== Staphylococcus aureus SAOUHSC_00336 (Probable acetyl-CoA acyltransferase) ==

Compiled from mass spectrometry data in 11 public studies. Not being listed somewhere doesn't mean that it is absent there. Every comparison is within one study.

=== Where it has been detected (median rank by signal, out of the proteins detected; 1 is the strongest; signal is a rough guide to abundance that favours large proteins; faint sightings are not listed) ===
  cultured cells  no. 220 of 1400 (10 studies, middle half 140 to 290)

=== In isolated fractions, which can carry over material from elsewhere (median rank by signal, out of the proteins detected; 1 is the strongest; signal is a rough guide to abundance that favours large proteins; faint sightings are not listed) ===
  cultured cells, culture medium  no. 200 of 800 (1 study)

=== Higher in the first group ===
  Staphylococcus aureus USA300 JE2 strains grown in Mueller-Hinton broth; monensin-resistant mutant 1 vs susceptible parent strain: 1.3× (n=2)
  Staphylococcus aureus USA300 JE2 strains grown in Mueller-Hinton broth; monensin-resistant mutant 2 vs susceptible parent strain: 1.6× (n=2)
  Staphylococcus aureus USA300 JE2 strains grown in Mueller-Hinton broth; monensin-resistant mutant 3 vs susceptible parent strain: 1.6× (n=2)
  Staphylococcus aureus USA300 JE2 strains grown in Mueller-Hinton broth; monensin-resistant mutant 4 vs susceptible parent strain: 1.6× (n=2)

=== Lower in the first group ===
  ciprofloxacin-resistant Staphylococcus aureus (strain NCTC 8325 background); A549 cell infection environment vs TSB medium: 1.6× (n=3)
  Staphylococcus aureus NCTC 8325 bacteria adhered to 3D-printed Ti-6Al-4V ELI surfaces for 8 h; TiO2 nanotube surface vs plain 3D-printed titanium surface: 1.6× (n=3)